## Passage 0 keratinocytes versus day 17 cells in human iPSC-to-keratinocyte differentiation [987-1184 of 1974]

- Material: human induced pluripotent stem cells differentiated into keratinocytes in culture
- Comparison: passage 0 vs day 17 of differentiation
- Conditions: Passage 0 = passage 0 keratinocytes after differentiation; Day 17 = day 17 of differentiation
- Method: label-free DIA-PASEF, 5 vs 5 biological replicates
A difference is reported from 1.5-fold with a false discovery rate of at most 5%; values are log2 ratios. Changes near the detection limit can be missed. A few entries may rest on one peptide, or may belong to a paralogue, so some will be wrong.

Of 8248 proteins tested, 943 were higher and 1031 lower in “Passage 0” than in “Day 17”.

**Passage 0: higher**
{"gene_name": "HMGCS1", "log2_fold_change": "+0.9", "same_direction_in": "5/5", "q": 0.003}
{"gene_name": "FOXK2", "log2_fold_change": "+0.9", "same_direction_in": "5/5", "q": 0.001}
{"gene_name": "CAVIN1", "log2_fold_change": "+0.9", "same_direction_in": "5/5", "q": 0.0004}
{"gene_name": "RCAN3", "log2_fold_change": "+0.9", "same_direction_in": "5/5", "q": 0.004}
{"gene_name": "NIFK", "log2_fold_change": "+0.9", "same_direction_in": "5/5", "q": 0.0003}
{"gene_name": "SLC25A10", "log2_fold_change": "+0.9", "same_direction_in": "5/5", "q": 0.0003}
{"gene_name": "GATAD2A", "log2_fold_change": "+0.9", "same_direction_in": "5/5", "q": 0.0003}
{"gene_name": "TMEM40", "log2_fold_change": "+0.9", "same_direction_in": "5/5", "q": 0.0002}
{"gene_name": "CEP97", "log2_fold_change": "+0.9", "same_direction_in": "5/5", "q": 0.0007}
{"gene_name": "GPAM", "log2_fold_change": "+0.9", "same_direction_in": "5/5", "q": 0.002}
{"gene_name": "ZNFX1", "log2_fold_change": "+0.9", "same_direction_in": "5/5", "q": 0.0003}
{"gene_name": "LGR4", "log2_fold_change": "+0.9", "same_direction_in": "5/5", "q": 0.0005}
{"gene_name": "CEP43", "log2_fold_change": "+0.9", "same_direction_in": "5/5", "q": 0.04}
{"gene_name": "NELFA", "log2_fold_change": "+0.9", "same_direction_in": "5/5", "q": 0.001}
{"gene_name": "KMT2A", "log2_fold_change": "+0.9", "same_direction_in": "5/5", "q": 0.006}
{"gene_name": "SPIRE1", "log2_fold_change": "+0.9", "same_direction_in": "4/4", "q": 0.03}
{"gene_name": "PRR5L", "log2_fold_change": "+0.9", "same_direction_in": "5/5", "q": 0.002}
{"gene_name": "SNX18", "log2_fold_change": "+0.9", "same_direction_in": "5/5", "q": 0.0006}
{"gene_name": "C1orf174", "log2_fold_change": "+0.9", "same_direction_in": "5/5", "q": 0.01}
{"gene_name": "GCNT1", "log2_fold_change": "+0.9", "same_direction_in": "5/5", "q": 0.003}
{"gene_name": "SRA1", "log2_fold_change": "+0.9", "same_direction_in": "5/5", "q": 0.002}
{"gene_name": "KPNA2", "log2_fold_change": "+0.9", "same_direction_in": "5/5", "q": 0.001}
{"gene_name": "KIF23", "log2_fold_change": "+0.9", "same_direction_in": "5/5", "q": 0.005}
{"gene_name": "FAM120C", "log2_fold_change": "+0.9", "same_direction_in": "5/5", "q": 0.003}
{"gene_name": "DTD2", "log2_fold_change": "+0.9", "same_direction_in": "5/5", "q": 0.01}
{"gene_name": "HLA-H", "log2_fold_change": "+0.9", "same_direction_in": "4/5", "q": 0.02}
{"gene_name": "EXPH5", "log2_fold_change": "+0.9", "same_direction_in": "4/5", "q": 0.03}
{"gene_name": "CUSTOS", "log2_fold_change": "+0.9", "same_direction_in": "5/5", "q": 0.004}
{"gene_name": "KIF14", "log2_fold_change": "+0.9", "same_direction_in": "5/5", "q": 0.0004}
{"gene_name": "ISOC2", "log2_fold_change": "+0.9", "same_direction_in": "5/5", "q": 0.0008}
{"gene_name": "ADISSP", "log2_fold_change": "+0.9", "same_direction_in": "5/5", "q": 0.002}
{"gene_name": "AP5S1", "log2_fold_change": "+0.9", "same_direction_in": "5/5", "q": 0.02}
{"gene_name": "TNIK", "log2_fold_change": "+0.9", "same_direction_in": "4/4", "q": 0.006}
{"gene_name": "EPPK1", "log2_fold_change": "+0.9", "same_direction_in": "5/5", "q": 0.0005}
{"gene_name": "PRXL2B", "log2_fold_change": "+0.9", "same_direction_in": "5/5", "q": 0.0007}
{"gene_name": "RIPK3", "log2_fold_change": "+0.9", "same_direction_in": "5/5", "q": 0.002}
{"gene_name": "SLAIN2", "log2_fold_change": "+0.9", "same_direction_in": "5/5", "q": 0.01}
{"gene_name": "NUDT1", "log2_fold_change": "+0.9", "same_direction_in": "5/5", "q": 0.002}
{"gene_name": "ALKBH3", "log2_fold_change": "+0.9", "same_direction_in": "4/4", "q": 0.008}
{"gene_name": "NBPF5P", "log2_fold_change": "+0.9", "same_direction_in": "2/2", "q": 0.01}
{"gene_name": "SIPA1L2", "log2_fold_change": "+0.9", "same_direction_in": "5/5", "q": 0.0005}
{"gene_name": "SPECC1L", "log2_fold_change": "+0.9", "same_direction_in": "5/5", "q": 0.0003}
{"gene_name": "BCL9L", "log2_fold_change": "+0.9", "same_direction_in": "5/5", "q": 0.04}
{"gene_name": "GANC", "log2_fold_change": "+0.9", "same_direction_in": "5/5", "q": 0.006}
{"gene_name": "CDC25C", "log2_fold_change": "+0.9", "same_direction_in": "3/3", "q": 0.04}
{"gene_name": "SAC3D1", "log2_fold_change": "+0.9", "same_direction_in": "3/3", "q": 0.02}
{"gene_name": "RIPK4", "log2_fold_change": "+0.9", "same_direction_in": "3/3", "q": 0.02}
{"gene_name": "LTV1", "log2_fold_change": "+0.9", "same_direction_in": "5/5", "q": 0.001}
{"gene_name": "WDHD1", "log2_fold_change": "+0.9", "same_direction_in": "5/5", "q": 0.001}
{"gene_name": "JAG1", "log2_fold_change": "+0.9", "same_direction_in": "5/5", "q": 0.002}
{"gene_name": "SFXN3", "log2_fold_change": "+0.9", "same_direction_in": "5/5", "q": 0.001}
{"gene_name": "PHKA1", "log2_fold_change": "+0.9", "same_direction_in": "5/5", "q": 0.0008}
{"gene_name": "TTF2", "log2_fold_change": "+0.9", "same_direction_in": "5/5", "q": 0.0008}
{"gene_name": "TMEM131", "log2_fold_change": "+0.9", "same_direction_in": "5/5", "q": 0.003}
{"gene_name": "UHRF1", "log2_fold_change": "+0.9", "same_direction_in": "5/5", "q": 0.005}
{"gene_name": "PPP1R13L", "log2_fold_change": "+0.9", "same_direction_in": "5/5", "q": 0.0001}
{"gene_name": "CNTNAP1", "log2_fold_change": "+0.9", "same_direction_in": "5/5", "q": 0.01}
{"gene_name": "CCM2", "log2_fold_change": "+0.9", "same_direction_in": "5/5", "q": 0.01}
{"gene_name": "LAP3", "log2_fold_change": "+0.9", "same_direction_in": "5/5", "q": 0.0007}
{"gene_name": "FRAS1", "log2_fold_change": "+0.9", "same_direction_in": "5/5", "q": 0.006}
{"gene_name": "RIOK1", "log2_fold_change": "+0.9", "same_direction_in": "5/5", "q": 0.002}
{"gene_name": "DAPK3", "log2_fold_change": "+0.9", "same_direction_in": "5/5", "q": 0.001}
{"gene_name": "ABHD14B", "log2_fold_change": "+0.9", "same_direction_in": "5/5", "q": 0.0004}
{"gene_name": "ATXN1L", "log2_fold_change": "+0.9", "same_direction_in": "5/5", "q": 0.01}
{"gene_name": "MCM2", "log2_fold_change": "+0.9", "same_direction_in": "5/5", "q": 0.0004}
{"gene_name": "PRICKLE2", "log2_fold_change": "+0.9", "same_direction_in": "5/5", "q": 0.003}
{"gene_name": "CNN2", "log2_fold_change": "+0.9", "same_direction_in": "5/5", "q": 0.006}
{"gene_name": "TSEN54", "log2_fold_change": "+0.9", "same_direction_in": "5/5", "q": 0.004}
{"gene_name": "ENPP1", "log2_fold_change": "+0.9", "same_direction_in": "5/5", "q": 0.0006}
{"gene_name": "MTCL1", "log2_fold_change": "+0.9", "same_direction_in": "5/5", "q": 0.0004}
{"gene_name": "DPH2", "log2_fold_change": "+0.9", "same_direction_in": "5/5", "q": 0.0008}
{"gene_name": "FBXO2", "log2_fold_change": "+0.9", "same_direction_in": "5/5", "q": 0.0006}
{"gene_name": "FSD1", "log2_fold_change": "+0.8", "same_direction_in": "5/5", "q": 0.005}
{"gene_name": "FRMD8", "log2_fold_change": "+0.8", "same_direction_in": "5/5", "q": 0.0006}
{"gene_name": "CASP8", "log2_fold_change": "+0.8", "same_direction_in": "5/5", "q": 0.0009}
{"gene_name": "MTSS2", "log2_fold_change": "+0.8", "same_direction_in": "5/5", "q": 0.0004}
{"gene_name": "MSRB3", "log2_fold_change": "+0.8", "same_direction_in": "5/5", "q": 0.004}
{"gene_name": "CCDC8", "log2_fold_change": "+0.8", "same_direction_in": "5/5", "q": 0.006}
{"gene_name": "PLEKHG5", "log2_fold_change": "+0.8", "same_direction_in": "5/5", "q": 0.003}
{"gene_name": "MDFIC", "log2_fold_change": "+0.8", "same_direction_in": "5/5", "q": 0.02}
{"gene_name": "UBAP2L", "log2_fold_change": "+0.8", "same_direction_in": "5/5", "q": 0.0008}
{"gene_name": "KLHDC4", "log2_fold_change": "+0.8", "same_direction_in": "5/5", "q": 0.0009}
{"gene_name": "MMADHC", "log2_fold_change": "+0.8", "same_direction_in": "5/5", "q": 0.006}
{"gene_name": "NHSL3", "log2_fold_change": "+0.8", "same_direction_in": "5/5", "q": 0.002}
{"gene_name": "NIP7", "log2_fold_change": "+0.8", "same_direction_in": "5/5", "q": 0.004}
{"gene_name": "CDC42EP3", "log2_fold_change": "+0.8", "same_direction_in": "5/5", "q": 0.02}
{"gene_name": "ZYX", "log2_fold_change": "+0.8", "same_direction_in": "5/5", "q": 0.03}
{"gene_name": "ZHX2", "log2_fold_change": "+0.8", "same_direction_in": "5/5", "q": 0.003}
{"gene_name": "PYGO2", "log2_fold_change": "+0.8", "same_direction_in": "5/5", "q": 0.006}
{"gene_name": "TBC1D2B", "log2_fold_change": "+0.8", "same_direction_in": "5/5", "q": 0.0003}
{"gene_name": "PCDH7", "log2_fold_change": "+0.8", "same_direction_in": "5/5", "q": 0.01}
{"gene_name": "TOM1L1", "log2_fold_change": "+0.8", "same_direction_in": "5/5", "q": 0.0003}
{"gene_name": "PRSS23", "log2_fold_change": "+0.8", "same_direction_in": "5/5", "q": 0.009}
{"gene_name": "MSN", "log2_fold_change": "+0.8", "same_direction_in": "5/5", "q": 0.005}
{"gene_name": "SLX9", "log2_fold_change": "+0.8", "same_direction_in": "5/5", "q": 0.02}
{"gene_name": "CDCP1", "log2_fold_change": "+0.8", "same_direction_in": "5/5", "q": 0.006}
{"gene_name": "TRPS1", "log2_fold_change": "+0.8", "same_direction_in": "5/5", "q": 0.01}
{"gene_name": "CDK1", "log2_fold_change": "+0.8", "same_direction_in": "5/5", "q": 0.0006}
{"gene_name": "AP5Z1", "log2_fold_change": "+0.8", "same_direction_in": "5/5", "q": 0.0007}

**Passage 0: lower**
{"gene": "RNF141", "log2_fold_change": -1.0, "same_direction_in": "3/3", "q": 0.03}
{"gene": "SLC35F2", "log2_fold_change": -1.0, "same_direction_in": "5/5", "q": 0.002}
{"gene": "PTMA", "log2_fold_change": -1.0, "same_direction_in": "5/5", "q": 0.02}
{"gene": "EML1", "log2_fold_change": -1.0, "same_direction_in": "5/5", "q": 0.0008}
{"gene": "NBEAL2", "log2_fold_change": -1.0, "same_direction_in": "5/5", "q": 0.0007}
{"gene": "SCCPDH", "log2_fold_change": -1.0, "same_direction_in": "5/5", "q": 0.0001}
{"gene": "ALAD", "log2_fold_change": -1.0, "same_direction_in": "5/5", "q": 0.0004}
{"gene": "MAGI1", "log2_fold_change": -1.0, "same_direction_in": "5/5", "q": 0.0004}
{"gene": "RHOC", "log2_fold_change": -1.0, "same_direction_in": "5/5", "q": 0.01}
{"gene": "HACD3", "log2_fold_change": -1.0, "same_direction_in": "5/5", "q": 0.0003}
{"gene": "SEMA4C", "log2_fold_change": -1.0, "same_direction_in": "3/3", "q": 0.04}
{"gene": "GAN", "log2_fold_change": -1.0, "same_direction_in": "5/5", "q": 0.0001}
{"gene": "FLOT2", "log2_fold_change": -1.0, "same_direction_in": "5/5", "q": 0.0003}
{"gene": "ERBB2", "log2_fold_change": -1.0, "same_direction_in": "5/5", "q": 0.0002}
{"gene": "COX6C", "log2_fold_change": -1.0, "same_direction_in": "5/5", "q": 0.003}
{"gene": "HEXB", "log2_fold_change": -1.0, "same_direction_in": "5/5", "q": 0.0001}
{"gene": "ORMDL3", "log2_fold_change": -0.9, "same_direction_in": "5/5", "q": 0.003}
{"gene": "ZNF225", "log2_fold_change": -0.9, "same_direction_in": "4/4", "q": 0.006}
{"gene": "EMC7", "log2_fold_change": -0.9, "same_direction_in": "5/5", "q": 0.006}
{"gene": "NPEPPS", "log2_fold_change": -0.9, "same_direction_in": "5/5", "q": 0.0001}
{"gene": "GM2A", "log2_fold_change": -0.9, "same_direction_in": "5/5", "q": 0.02}
{"gene": "GFPT1", "log2_fold_change": -0.9, "same_direction_in": "5/5", "q": 0.0002}
{"gene": "TMEM102", "log2_fold_change": -0.9, "same_direction_in": "5/5", "q": 0.0006}
{"gene": "TBCA", "log2_fold_change": -0.9, "same_direction_in": "5/5", "q": 0.006}
{"gene": "SGPP1", "log2_fold_change": -0.9, "same_direction_in": "5/5", "q": 0.005}
{"gene": "MEST", "log2_fold_change": -0.9, "same_direction_in": "5/5", "q": 0.0007}
{"gene": "BSG", "log2_fold_change": -0.9, "same_direction_in": "5/5", "q": 0.0002}
{"gene": "TLCD1", "log2_fold_change": -0.9, "same_direction_in": "5/5", "q": 0.004}
{"gene": "P2RX4", "log2_fold_change": -0.9, "same_direction_in": "4/4", "q": 0.01}
{"gene": "MBOAT2", "log2_fold_change": -0.9, "same_direction_in": "5/5", "q": 0.0006}
{"gene": "LIN28B", "log2_fold_change": -0.9, "same_direction_in": "5/5", "q": 0.0007}
{"gene": "COBL", "log2_fold_change": -0.9, "same_direction_in": "5/5", "q": 0.005}
{"gene": "PNKD", "log2_fold_change": -0.9, "same_direction_in": "3/3", "q": 0.01}
{"gene": "ATP1B1", "log2_fold_change": -0.9, "same_direction_in": "5/5", "q": 0.001}
{"gene": "ABHD5", "log2_fold_change": -0.9, "same_direction_in": "5/5", "q": 0.002}
{"gene": "MINDY2", "log2_fold_change": -0.9, "same_direction_in": "5/5", "q": 0.004}
{"gene": "ST3GAL1", "log2_fold_change": -0.9, "same_direction_in": "4/4", "q": 0.01}
{"gene": "GLUL", "log2_fold_change": -0.9, "same_direction_in": "5/5", "q": 0.0009}
{"gene": "STN1", "log2_fold_change": -0.9, "same_direction_in": "5/5", "q": 0.004}
{"gene": "APOBEC3C", "log2_fold_change": -0.9, "same_direction_in": "5/5", "q": 0.002}
{"gene": "STX7", "log2_fold_change": -0.9, "same_direction_in": "5/5", "q": 0.02}
{"gene": "RNLS", "log2_fold_change": -0.9, "same_direction_in": "4/4", "q": 0.007}
{"gene": "SYT1", "log2_fold_change": -0.9, "same_direction_in": "2/2", "q": 0.05}
{"gene": "SLC16A1", "log2_fold_change": -0.9, "same_direction_in": "5/5", "q": 0.002}
{"gene": "BOK", "log2_fold_change": -0.9, "same_direction_in": "5/5", "q": 0.001}
{"gene": "ITIH5", "log2_fold_change": -0.9, "same_direction_in": "4/4", "q": 0.02}
{"gene": "CACFD1", "log2_fold_change": -0.9, "same_direction_in": "5/5", "q": 0.0005}
{"gene": "C1GALT1", "log2_fold_change": -0.9, "same_direction_in": "5/5", "q": 0.0005}
{"gene": "RAB3A", "log2_fold_change": -0.9, "same_direction_in": "5/5", "q": 0.003}
{"gene": "RAB3IP", "log2_fold_change": -0.9, "same_direction_in": "5/5", "q": 0.001}
{"gene": "H2AZ1/H2AZ2", "log2_fold_change": -0.9, "same_direction_in": "4/5", "q": 0.03}
{"gene": "PLCD1", "log2_fold_change": -0.9, "same_direction_in": "5/5", "q": 0.0001}
{"gene": "RUFY3", "log2_fold_change": -0.9, "same_direction_in": "5/5", "q": 0.0004}
{"gene": "CHMP6", "log2_fold_change": -0.9, "same_direction_in": "5/5", "q": 0.007}
{"gene": "EEA1", "log2_fold_change": -0.9, "same_direction_in": "5/5", "q": 0.0008}
{"gene": "IDH1", "log2_fold_change": -0.9, "same_direction_in": "5/5", "q": 0.0002}
{"gene": "RTN3", "log2_fold_change": -0.9, "same_direction_in": "5/5", "q": 0.0005}
{"gene": "CCND3", "log2_fold_change": -0.9, "same_direction_in": "5/5", "q": 0.002}
{"gene": "LAMP1", "log2_fold_change": -0.9, "same_direction_in": "5/5", "q": 0.02}
{"gene": "LRP2", "log2_fold_change": -0.9, "same_direction_in": "4/4", "q": 0.02}
{"gene": "ACADM", "log2_fold_change": -0.9, "same_direction_in": "5/5", "q": 0.003}
{"gene": "PIP4K2A", "log2_fold_change": -0.9, "same_direction_in": "5/5", "q": 0.0004}
{"gene": "ST14", "log2_fold_change": -0.9, "same_direction_in": "5/5", "q": 0.0008}
{"gene": "SHROOM3", "log2_fold_change": -0.9, "same_direction_in": "4/4", "q": 0.007}
{"gene": "MAFF", "log2_fold_change": -0.9, "same_direction_in": "5/5", "q": 0.01}
{"gene": "UBAC2", "log2_fold_change": -0.9, "same_direction_in": "5/5", "q": 0.0005}
{"gene": "ANXA1", "log2_fold_change": -0.9, "same_direction_in": "5/5", "q": 0.006}
{"gene": "IL1RAP", "log2_fold_change": -0.9, "same_direction_in": "5/5", "q": 0.0008}
{"gene": "NUDT8", "log2_fold_change": -0.9, "same_direction_in": "5/5", "q": 0.002}
{"gene": "PRSS8", "log2_fold_change": -0.9, "same_direction_in": "5/5", "q": 0.02}
{"gene": "LSM8", "log2_fold_change": -0.9, "same_direction_in": "4/5", "q": 0.02}
{"gene": "PPP2R5A", "log2_fold_change": -0.9, "same_direction_in": "5/5", "q": 0.004}
{"gene": "MATN2", "log2_fold_change": -0.9, "same_direction_in": "5/5", "q": 0.001}
{"gene": "XPR1", "log2_fold_change": -0.9, "same_direction_in": "5/5", "q": 0.0008}
{"gene": "MAPK8IP3", "log2_fold_change": -0.9, "same_direction_in": "5/5", "q": 0.0005}
{"gene": "INF2", "log2_fold_change": -0.9, "same_direction_in": "5/5", "q": 0.0007}
{"gene": "PCCA", "log2_fold_change": -0.9, "same_direction_in": "5/5", "q": 0.0001}
{"gene": "MCAT", "log2_fold_change": -0.9, "same_direction_in": "5/5", "q": 0.0009}
{"gene": "AASS", "log2_fold_change": -0.9, "same_direction_in": "5/5", "q": 0.001}
{"gene": "CDC42BPG", "log2_fold_change": -0.9, "same_direction_in": "5/5", "q": 0.0003}
{"gene": "SLC35A1", "log2_fold_change": -0.9, "same_direction_in": "5/5", "q": 0.005}
{"gene": "ATP6V1G1", "log2_fold_change": -0.9, "same_direction_in": "4/5", "q": 0.01}
{"gene": "SLC35A2", "log2_fold_change": -0.9, "same_direction_in": "5/5", "q": 0.01}
{"gene": "B4GALT7", "log2_fold_change": -0.9, "same_direction_in": "3/3", "q": 0.009}
{"gene": "CLK4", "log2_fold_change": -0.9, "same_direction_in": "5/5", "q": 0.01}
{"gene": "SCRN2", "log2_fold_change": -0.9, "same_direction_in": "5/5", "q": 0.0004}
{"gene": "PLA2G15", "log2_fold_change": -0.9, "same_direction_in": "5/5", "q": 0.0003}
{"gene": "TMEM30B", "log2_fold_change": -0.9, "same_direction_in": "5/5", "q": 0.002}
{"gene": "CTH", "log2_fold_change": -0.9, "same_direction_in": "5/5", "q": 0.0004}
{"gene": "PXYLP1", "log2_fold_change": -0.9, "same_direction_in": "4/4", "q": 0.03}
{"gene": "GOLPH3", "log2_fold_change": -0.9, "same_direction_in": "5/5", "q": 0.0003}
{"gene": "LMAN1", "log2_fold_change": -0.9, "same_direction_in": "5/5", "q": 0.0002}
{"gene": "PLA2G12A", "log2_fold_change": -0.9, "same_direction_in": "5/5", "q": 0.002}
{"gene": "NCSTN", "log2_fold_change": -0.9, "same_direction_in": "5/5", "q": 0.007}
{"gene": "RALB", "log2_fold_change": -0.9, "same_direction_in": "5/5", "q": 0.002}
{"gene": "HSDL1", "log2_fold_change": -0.9, "same_direction_in": "5/5", "q": 0.004}
{"gene": "NDUFAF7", "log2_fold_change": -0.9, "same_direction_in": "5/5", "q": 0.0008}
{"gene": "RAB4B", "log2_fold_change": -0.9, "same_direction_in": "5/5", "q": 0.005}
{"gene": "CAMK2G", "log2_fold_change": -0.9, "same_direction_in": "5/5", "q": 0.003}